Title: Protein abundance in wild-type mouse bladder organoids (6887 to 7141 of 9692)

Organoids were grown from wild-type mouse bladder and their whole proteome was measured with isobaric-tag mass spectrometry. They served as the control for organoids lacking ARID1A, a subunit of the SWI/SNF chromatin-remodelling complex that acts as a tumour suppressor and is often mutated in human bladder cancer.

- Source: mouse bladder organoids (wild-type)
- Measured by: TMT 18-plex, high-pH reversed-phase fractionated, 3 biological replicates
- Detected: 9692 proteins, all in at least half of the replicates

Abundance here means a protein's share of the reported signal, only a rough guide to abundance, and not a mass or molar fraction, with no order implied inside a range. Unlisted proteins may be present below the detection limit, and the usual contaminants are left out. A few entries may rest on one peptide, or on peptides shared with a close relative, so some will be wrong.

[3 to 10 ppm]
gene_name,name
2700049A03Rik,RIKEN cDNA 2700049A03 gene
4930523C07Rik,RIKEN cDNA 4930523C07 gene
Abcb6,ATP-binding cassette sub-family B member 6
Abhd1,Protein ABHD1
Actr6,Actin-related protein 6
Acy3,N-acyl-aromatic-L-amino acid amidohydrolase (carboxylate-forming)
Aff1,AF4/FMR2 family member 1
Ak6,Adenylate kinase isoenzyme 6
Aldh8a1,2-aminomuconic semialdehyde dehydrogenase
Amotl2,Angiomotin-like protein 2
Apba3,Amyloid-beta A4 precursor protein-binding family A member 3
Aptx,Aprataxin
Arfrp1,ADP-ribosylation factor-related protein 1
Asf1b,Histone chaperone ASF1B
Atraid,All-trans retinoic acid-induced differentiation factor
Atrip,ATR-interacting protein
Atrnl1,Attractin-like protein 1
Aurkaip1,Small ribosomal subunit protein mS38
Bahd1,Bromo adjacent homology domain-containing 1 protein
Bbs2,BBSome complex member BBS2
Bcl6,B-cell lymphoma 6 protein homolog
Bicd1,Protein bicaudal D homolog 1
Bpgm,Bisphosphoglycerate mutase
Btbd7,BTB/POZ domain-containing protein 7
C2cd4d,C2 calcium-dependent domain-containing protein 4D
Calm4,Calmodulin-4
Card19,Caspase recruitment domain-containing protein 19
Castor1,Cytosolic arginine sensor for mTORC1 subunit 1
Cbfa2t2,Protein CBFA2T2
Cblc,E3 ubiquitin-protein ligase CBL
Ccdc187,Coiled-coil domain-containing protein 187
Ccdc59,Thyroid transcription factor 1-associated protein 26
Cdca2,Cell division cycle-associated protein 2
Cebpa,CCAAT/enhancer-binding protein alpha
Cenpt,Centromere protein T
Chd7,Chromodomain-helicase-DNA-binding protein 7
Chit1,Chitotriosidase-1
Chl1,Neural cell adhesion molecule L1-like protein
Cks2,Cyclin-dependent kinases regulatory subunit 2
Cln8,Protein CLN8
Cnksr1,Connector enhancer of kinase suppressor of Ras 1
Cnst,Consortin
Coa8,Cytochrome c oxidase assembly factor 8
Coil,Coilin
Ctf1,Cardiotrophin-1
Cutc,Copper homeostasis protein cutC homolog
Cyp3a13,Cytochrome P450 3A13
Cystm1,Cysteine-rich and transmembrane domain-containing protein 1
Ddah1,"N(G),N(G)-dimethylarginine dimethylaminohydrolase 1"
Ddhd1,Phospholipase DDHD1
Def8,Differentially expressed in FDCP 8
Desi2,Deubiquitinase DESI2
Dgcr2,DiGeorge syndrome critical region gene 2
Dlgap1,Disks large-associated protein 1
Dnaaf9,Dynein axonemal assembly factor 9
Dnah10,"Dynein, axonemal, heavy chain 10"
Dnah2,"Dynein heavy chain 2, axonemal"
Dnajb8,DnaJ homolog subfamily B member 8
Dnph1,5-hydroxymethyl-dUMP N-hydrolase
Dpm3,Dolichol-phosphate mannosyltransferase subunit 3
Dpy19l3,Protein C-mannosyl-transferase DPY19L3
Dtx3,Probable E3 ubiquitin-protein ligase DTX3
Duox2,NAD(P)H oxidase (H(2)O(2)-forming)
Dxo,Decapping nuclease
Dync2li1,Cytoplasmic dynein 2 light intermediate chain 1
Eapp,E2F-associated phosphoprotein
Ebp,"3-beta-hydroxysteroid-Delta(8),Delta(7)-isomerase"
Edem2,ER degradation-enhancing alpha-mannosidase-like protein 2
Eif1ax,"Eukaryotic translation initiation factor 1A, X-chromosomal"
Elovl5,Very long chain fatty acid elongase 5
Enpp5,Ectonucleotide pyrophosphatase/phosphodiesterase family member 5
Entpd2,Ectonucleoside triphosphate diphosphohydrolase 2
Eola1,Protein EOLA1
Ercc6,DNA excision repair protein ERCC-6
Ets1,Protein C-ets-1
Ext1,Exostosin-1
F3,Tissue factor
Fa2h,Fatty acid 2-hydroxylase
Fam167a,Protein FAM167A
Fam241b,Protein FAM241B
Fam53c,Protein FAM53C
Fam89b,Leucine repeat adapter protein 25
Fan1,Fanconi-associated nuclease 1
Fbxl19,F-box/LRR-repeat protein 19
Fbxl20,F-box/LRR-repeat protein 20
Fhip1b,FHF complex subunit HOOK-interacting protein 1B
Fkbp7,Peptidyl-prolyl cis-trans isomerase FKBP7
Fn1,Fibronectin
Fos,Protein c-Fos
Fsaf1,40S small subunit processome assembly factor 1
Fundc1,FUN14 domain-containing protein 1
Gabarap,Gamma-aminobutyric acid receptor-associated protein
Gabbr1,Gamma-aminobutyric acid type B receptor subunit 1
Gabrp,Gamma-aminobutyric acid receptor subunit pi
Gatc,"Glutamyl-tRNA(Gln) amidotransferase subunit C, mitochondrial"
Gemin2,Gem-associated protein 2
Ggnbp2,Gametogenetin-binding protein 2
Gid4,Glucose-induced degradation protein 4 homolog
Gimap9,GTPase IMAP family member 9
Gins2,DNA replication complex GINS protein PSF2
Gk5,Glycerol kinase 5
Gna12,Guanine nucleotide-binding protein subunit alpha-12
Gnb1l,Guanine nucleotide-binding protein subunit beta-like protein 1
Gpn2,GPN-loop GTPase 2
Grk6,G protein-coupled receptor kinase
Haspin,Serine/threonine-protein kinase haspin
Haus8,HAUS augmin-like complex subunit 8
Hid1,Protein HID1
Hnrnph3,Heterogeneous nuclear ribonucleoprotein H3
Hps3,Hermansky-Pudlak syndrome 3 protein homolog
Hs6st1,Heparan-sulfate 6-O-sulfotransferase 1
Ift43,Intraflagellar transport protein 43 homolog
Ift46,Intraflagellar transport protein 46 homolog
Ift88,Intraflagellar transport protein 88 homolog
Inpp4a,"Phosphatidylinositol-3,4-bisphosphate 4-phosphatase"
Jag2,Protein jagged-2
Jtb,Protein JTB
Kansl1,KAT8 regulatory NSL complex subunit 1
Kctd1,BTB/POZ domain-containing protein KCTD1
Kctd18,Potassium channel tetramerisation domain-containing 18
Klf4,Krueppel-like factor 4
Knstrn,Small kinetochore-associated protein
Lancl3,LanC-like protein 3
Lmf1,Lipase maturation factor 1
Lyst,Lysosomal-trafficking regulator
Mark1,Serine/threonine-protein kinase MARK1
Mast2,Non-specific serine/threonine protein kinase
Mastl,Serine/threonine-protein kinase greatwall
Mbd1,Methyl-CpG-binding domain protein 1
Med18,Mediator of RNA polymerase II transcription subunit 18
Mgarp,Protein MGARP
Mknk1,MAP kinase-interacting serine/threonine-protein kinase 1
Mlx,Max-like protein X
Mrpl35,Large ribosomal subunit protein bL35m
Mrpl52,Large ribosomal subunit protein mL52
mt-Co3,Cytochrome c oxidase subunit 3
Mtatp6,ATP synthase F(0) complex subunit a
Mtln,Mitoregulin
Myzap,Myocardial zonula adherens protein
N4bp2l2,NEDD4-binding protein 2-like 2
Nabp1,SOSS complex subunit B2
Ndufaf3,NADH dehydrogenase [ubiquinone] 1 alpha subcomplex assembly factor 3
Nfix,Nuclear factor 1 X-type
Nkapd1,NKAP domain-containing 1
Nlrp10,"NACHT, LRR and PYD domains-containing protein 10"
Notch3,Neurogenic locus notch homolog protein 3
Nsl1,Kinetochore-associated protein NSL1 homolog
Nudt18,8-oxo-dGDP phosphatase NUDT18
Nupl2,Nucleoporin-like 2
Oas1g,2'-5' oligoadenylate synthase
Ormdl1,ORM1-like protein 1
Ovol2,Transcription factor Ovo-like 2
Pabir1,P2R1A-PPP2R2A-interacting phosphatase regulator 1
Pagr1a,PAXIP1-associated glutamate-rich protein 1A
Pappa,Pappalysin-1
Pcdh1,Protocadherin 1
Pcdhb4,Protocadherin beta 4
Phc3,Polyhomeotic-like protein 3
Pigw,Glucosaminyl-phosphatidylinositol-acyltransferase PIGW
Pik3c2b,Phosphatidylinositol-4-phosphate 3-kinase
Pitx1,Pituitary homeobox 1
Plekhg2,Pleckstrin homology domain-containing family G member 2
Pold4,DNA polymerase delta subunit 4
Ppt2,Lysosomal thioesterase PPT2
Prkaa2,5'-AMP-activated protein kinase catalytic subunit alpha-2
Prkce,Protein kinase C epsilon type
Prkch,Protein kinase C eta type
Prodh,"Proline dehydrogenase 1, mitochondrial"
Prpf38a,Pre-mRNA-splicing factor 38A
Prr14l,Proline-rich 14-like
Ptrh1,Probable peptidyl-tRNA hydrolase
Pts,6-pyruvoyl tetrahydrobiopterin synthase
Pusl1,tRNA pseudouridine synthase-like 1
Rab4a,Ras-related protein Rab-4A
Rabl2,Rab-like protein 2A
Rad51,DNA repair protein RAD51 homolog 1
Rbl2,Retinoblastoma-like protein 2
Rbp1,Retinol-binding protein 1
Rcbtb1,RCC1 and BTB domain-containing protein 1
Rgp1,RAB6A-GEF complex partner protein 2
Rnf145,RING finger protein 145
Rnft1,E3 ubiquitin-protein ligase RNFT1
Rpf1,Ribosome production factor 1
Rrn3,RNA polymerase I-specific transcription initiation factor RRN3
Samd12,Sterile alpha motif domain-containing protein 12
Sap30l,Histone deacetylase complex subunit SAP30L
Scai,Protein SCAI
Sergef,Secretion-regulating guanine nucleotide exchange factor
Serpinh1,Serpin H1
Setd1b,Histone-lysine N-methyltransferase SETD1B
Sfxn2,Sideroflexin-2
Sfxn5,Sideroflexin-5
Sgk1,Serine/threonine-protein kinase Sgk1
Sgtb,Small glutamine-rich tetratricopeptide repeat-containing protein beta
Slc25a15,Mitochondrial ornithine transporter 1
Slc25a36,Solute carrier family 25 member 36
Slc35a1,CMP-sialic acid transporter
Slc5a4a,Solute carrier family 5 member 4A
Slc7a6,Y+L amino acid transporter 2
Slc9a8,Sodium/hydrogen exchanger 8
Smim26,"Gene model 561, (NCBI)"
Snai2,Zinc finger protein SNAI2
Snx16,Sorting nexin-16
Sp2,Transcription factor Sp2
Spindoc,Spindlin interactor and repressor of chromatin-binding protein
Srxn1,Sulfiredoxin-1
Ssbp2,Single-stranded DNA-binding protein 2
Ssh2,Protein phosphatase Slingshot homolog 2
St3gal4,"CMP-N-acetylneuraminate-beta-galactosamide-alpha-2,3-sialyltransferase 4"
Stard3,StAR-related lipid transfer protein 3
Stat5b,Signal transducer and activator of transcription 5B
Supt20,SPT20 SAGA complex component
Synpo,Synaptopodin
Syt17,Synaptotagmin XVII
Taf12,Transcription initiation factor TFIID subunit 12
Taf1b,TATA box-binding protein-associated factor RNA polymerase I subunit B
Taf4b,Transcription initiation factor TFIID subunit 4B
Tbp,TATA-box-binding protein
Tead4,Transcriptional enhancer factor TEF-3
Tecpr2,Tectonin beta-propeller repeat-containing 2
Tfcp2,Alpha-globin transcription factor CP2
Tgm2,Protein-glutamine gamma-glutamyltransferase 2
Tmem161a,Transmembrane protein 161A
Tmem18,Transmembrane protein 18
Tmem254a,Transmembrane protein 254
Tmem260,Protein O-mannosyl-transferase TMEM260
Tmem45b,Transmembrane protein 45B
Tmprss11g,Transmembrane protease serine
Tmub1,Transmembrane and ubiquitin-like domain-containing protein 1
Tnks,Poly [ADP-ribose] polymerase tankyrase-1
Tonsl,NF-kappa-B inhibitor-like protein 2
Tpd52l1,Tumor protein D53
Trappc1,Trafficking protein particle complex subunit 1
Trappc14,Trafficking protein particle complex subunit 14
Trim27,Zinc finger protein RFP
Trmo,tRNA (adenine(37)-N6)-methyltransferase
Tsc22d1,TSC22 domain family protein 1
Ttl,Tubulin--tyrosine ligase
Tube1,Tubulin epsilon chain
Tubgcp5,Gamma-tubulin complex component 5
Twnk,Twinkle mtDNA helicase
Ubiad1,UbiA prenyltransferase domain-containing protein 1
Usp28,Ubiquitin carboxyl-terminal hydrolase 28
Usp43,Ubiquitin carboxyl-terminal hydrolase 43
Usp53,Ubiquitin carboxyl-terminal hydrolase 53
Vwa1,von Willebrand factor A domain-containing protein 1
Wdr53,WD repeat-containing protein 53
Wdr54,WD repeat-containing protein 54
Wnt10a,Protein Wnt-10a
Wnt4,Protein Wnt-4
Wtip,Wilms tumor protein 1-interacting protein
Ydjc,Carbohydrate deacetylase
Zdhhc21,Palmitoyltransferase ZDHHC21
Zfp617,Zfp617 protein
Znf503,Zinc finger protein 503